Homo sapiens NYNRIN, Protein NYNRIN

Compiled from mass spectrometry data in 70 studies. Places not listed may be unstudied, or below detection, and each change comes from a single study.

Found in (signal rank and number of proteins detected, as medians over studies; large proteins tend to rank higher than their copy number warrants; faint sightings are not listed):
• D283 Med cells: no. 500 of 9600 (1 study)
• Caki-1 cells: no. 640 of 1200 (1 study)
• HEK293 cells: no. 2200 of 6100 (9 studies, middle half 430 to 5000)
• UPMD2 cells: no. 1800 of 3200 (1 study)
• blastocyst: no. 2600 of 5800 (1 study)
• brain organoids (Homo sapiens with Oropouche virus): no. 2600 of 5200 (1 study)
• embryonic stem cells: no. 3500 of 9300 (2 studies, 3300 to 3700)
• lentoid bodies: no. 3600 of 8700 (1 study)
• THP-1 macrophages: no. 2900 of 4800 (1 study)
• WaGa cells (Homo sapiens with Merkel cell polyomavirus): no. 2800 of 4200 (1 study)
• A549 cells: no. 3800 of 7300 (2 studies, 2600 to 5000)
• ovarian tumor: no. 4000 of 7300 (1 study)
• hESC-derived organoids: no. 4000 of 7200 (1 study)
• memory T cells: no. 3500 of 5500 (1 study)
• foreskin fibroblasts: no. 4600 of 9000 (1 study)
• naive T cells: no. 3800 of 5400 (1 study)
• CD34+ hematopoietic stem/progenitor cells: no. 4400 of 7000 (1 study)
• embryoid bodies: no. 5200 of 9500 (1 study)
• HCT116 cells: no. 5600 of 11000 (1 study)
• SH-SY5Y cells: no. 5200 of 9400 (2 studies, 4400 to 6000)
• induced pluripotent stem cells: no. 4800 of 8000 (8 studies, middle half 4300 to 5300)
• organotypic epidermis: no. 4500 of 6700 (1 study)
• 293T cells (Homo sapiens with Severe acute respiratory syndrome coronavirus 2): no. 4900 of 7600 (1 study)
• iPSC-derived cardiomyocytes: no. 5400 of 8600 (2 studies, 4200 to 6600)
• HT-29 cells: no. 5600 of 9400 (2 studies, 5400 to 5900)
• lung: no. 5800 of 8800 (1 study)
• MAST109 cells: no. 5900 of 8700 (1 study)

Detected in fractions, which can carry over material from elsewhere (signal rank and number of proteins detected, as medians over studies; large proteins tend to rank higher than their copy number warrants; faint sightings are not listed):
• T47D cells, mitochondria: no. 450 of 2100 (1 study)
• MDA-MB-231 cells, mitochondria: no. 580 of 2100 (1 study)

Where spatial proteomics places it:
• nucleus (UniProt gives membrane): U2OS cells, Flp-In 293 cells
• cytosol (UniProt gives membrane): NCI-H1975 cells
• centrosome (UniProt gives membrane): HEK293 cells

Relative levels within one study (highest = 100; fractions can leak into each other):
• LCC2 cells 100, HCC70 cells 96, HCC1937 cells 78, SK-BR-3 cells 63, down to BT-549 cells 44
• SUM185PE cells 100, HCC1937 cells 74, HCC2157 cells 74, MDA-MB-231 cells 58, down to HCC1599 cells 33
• MHH-CALL-3 cells 100, COG-LL-402h cells 85, 697 cells 80, RCH-ACV cells 71, down to COG-LL-394h cells 14
• fractions of neural stem cells: nucleus 100, whole 56, cytosol 48

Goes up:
• human A431 epidermoid carcinoma cells; gefitinib (48 h) vs untreated, both with control siRNA: 2.6× (n=3)
• human HEK293T cells; chronic heat stress 39 °C for 4 days vs 37 °C, wild type: 1.6× (n=3)
• human HEK293T cells; chronic heat stress 39 °C for 4 days vs 37 °C, Hsp90α knockout: 1.5× (n=3)
• human HEK293T cells; chronic heat stress 39 °C for 4 days vs 37 °C, Hsp90β knockout: 1.6× (n=3)
• human HFFF-TERT fibroblasts; MG132 (from 2 h after infection) vs no MG132, in vaccinia virus infection at 12 h: 1.4× (n=3)
• H9 human embryonic stem cells differentiating into induced neurons by NGN2 induction; day 1 vs day 0 of neuronal differentiation: 1.4× (n=2)
• H9 human embryonic stem cells differentiating into induced neurons by NGN2 induction; day 2 vs day 0 of neuronal differentiation: 2× (n=2)
• H9 human embryonic stem cells differentiating into induced neurons by NGN2 induction; day 4 vs day 0 of neuronal differentiation: 2.2× (n=2)
• H9 human embryonic stem cells differentiating into induced neurons by NGN2 induction; day 6 vs day 0 of neuronal differentiation: 1.7× (n=2); this study has 2 more such comparisons
• human induced pluripotent stem cells 201B7 vs human dermal fibroblasts HDF1388 in culture; iPSC 201B7 vs parental dermal fibroblasts: 2.7× (n=3)
• human induced pluripotent stem cells differentiated into keratinocytes in culture; day 17 of differentiation vs day 0: 1.7× (n=5)
• human SH-SY5Y neuroblastoma cells; differentiated vs undifferentiated, wild type: quantified only in Diff WT (n=3)

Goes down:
• brain organoids derived from human induced pluripotent stem cells; prototypic OROV BeAn infection vs mock: quantified only in Mock (n=3)
• 10-week cortical organoids differentiated from human induced pluripotent stem cells vs human induced pluripotent stem cells (UCLiOO017-A-1 line); cortical organoids (IDMA medium) vs undifferentiated iPSCs: quantified only in iPSC (n=3)
• human HEK293 cells; MRPS27 knockout vs wild type: quantified only in wild-type (n=4)
• human HEK293 cells; BI03058451 (1 µM, 24 h) vs DMSO: 1.5× (n=3)
• human HEK293 cells; cycloheximide (100 µg/ml, 24 h) vs DMSO: 1.5× (n=3)
• human HEK293 cells; CC-885 (1 µM, 24 h) vs DMSO: 1.4× (n=3)
• human HEK293 wild-type cells; hypoxia (1% O2, 1 week) vs normoxia (21% O2): quantified only in Normoxia (n=3)
• human iPSC-derived cells carrying doxycycline-inducible NGN2, cultured feeder-free; day 7 of neuronal induction vs undifferentiated iPSCs: quantified only in iPSC (n=3)
• human iPSC-derived cardiomyocytes; day 60 vs day 5 of maturation, wild type: quantified only in WT day 5 (n=3)
• human iPSC-derived cardiomyocytes; day 60 vs day 5 of maturation, cTnC D65A mutant: quantified only in D65A day 5 (n=3)
• human KOLF2.1J iPSCs differentiated into neurons in culture; day 7 of neuronal differentiation vs undifferentiated iPSCs: 2.5× (n=5)
• human KOLF2.1J iPSCs differentiated into neurons in culture; day 10 of neuronal differentiation vs undifferentiated iPSCs: 3.8× (n=5)
• human KOLF2.1J iPSCs differentiated into neurons in culture; day 14 of neuronal differentiation vs undifferentiated iPSCs: 4.9× (n=5)
• human KOLF2.1J iPSCs differentiated into neurons in culture; day 21 of neuronal differentiation vs undifferentiated iPSCs: 3.6× (n=5)
• human Ff-I01 iPSCs differentiated into hepatocyte-like cells in 2D culture; day 4 of differentiation vs day 0 iPSCs: 1.8× (n=2)
• human Ff-I01 iPSCs differentiated into hepatocyte-like cells in 2D culture; day 7 of differentiation vs day 0 iPSCs: 2.5× (n=3)
• human Ff-I01 iPSCs differentiated into hepatocyte-like cells in 2D culture; day 9 of differentiation vs day 0 iPSCs: 2.4× (n=3)
• human PANC-1 pancreatic cancer cells; RMC-7977 (168 h) vs DMSO: 2.2× (n=3)
• human induced pluripotent stem cell-derived retinal pigment epithelium monolayers; 12 h after enzymatic dissociation vs undissociated monolayer: 1.5× (n=3)
• human SH-SY5Y neuroblastoma cells; differentiation for 10 days vs undifferentiated, wild type: 2.3× (n=3)
• human pluripotent stem cells differentiating into cerebral organoids; 8 days vs 0 min of differentiation: 1.3× (n=4)
• PMA-differentiated human THP-1 macrophages; MVA infection (12 h) vs mock-infected (12 h): 1.7× (n=2)
• PMA-differentiated human THP-1 macrophages; MVA infection with cytosine arabinoside (12 h) vs mock-infected (12 h): 1.8× (n=2)

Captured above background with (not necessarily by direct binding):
• streptavidin pull-downs of biotinylated proteins from human HEK293 cells expressing BioID2 fusions; nsp1-BioID2 pull-down vs BioID2-HA control pull-down: 2.7× (n=2)
• anti-Strep pull-downs from human HEK293 Flp-In T-REx cells inducibly expressing SH-tagged bait; SH-SZT2 pull-down (starved) vs SH-GFP pull-down: quantified only in SZT2 starved (n=6)
• anti-FLAG pull-downs from human Flp-In T-REx HEK293 cells inducibly expressing V5-FLAG-tagged GCase or empty vector; wild-type GCase pull-down vs empty vector control: 3.5× (n=2)
• anti-FLAG pull-downs from human Flp-In T-REx HEK293 cells inducibly expressing V5-FLAG-tagged GCase or empty vector; E326K GCase pull-down vs empty vector control: 3.6× (n=2)
• anti-FLAG pull-downs from human Flp-In T-REx HEK293 cells inducibly expressing V5-FLAG-tagged GCase or empty vector; L444P GCase pull-down vs empty vector control: 3.7× (n=2)
• streptavidin pull-downs of APEX2-labelled proteins from human HEK293T cells expressing APEX2 fusion constructs; wild-type ZFP36L1-APEX2 pull-down vs GFP-APEX2 control: 23× (n=3)
• streptavidin pull-downs of biotinylated proteins from human HEK-293T cells transduced with lentiviral constructs; TurboID::SQSTM1 pull-down vs TurboID alone: 4.8× (n=4)
• His6-tagged bait pull-downs on m-IMAC columns from human MCF-7 cell lysate; His6-Max pull-down vs His6-GFP control pull-down: 4.4× (n=3, technical repeats)

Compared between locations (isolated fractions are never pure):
• Homo sapiens; foreskin fibroblasts vs H9 embryonic stem cells: 1.7× lower (n=3)
• human neural stem cells; nucleus vs whole cell input: 1.7× higher (n=4)
• human neural stem cells; nucleus vs cytosol: 2× higher (n=4)

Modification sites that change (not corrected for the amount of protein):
• T635 phosphorylation (Q9P2P1): human pluripotent stem cells differentiating into cerebral organoids; 4 days vs 0 min of differentiation: 2× lower (n=4)
• T635 phosphorylation (Q9P2P1): human pluripotent stem cells differentiating into cerebral organoids; 8 days vs 0 min of differentiation: 2.4× lower (n=4)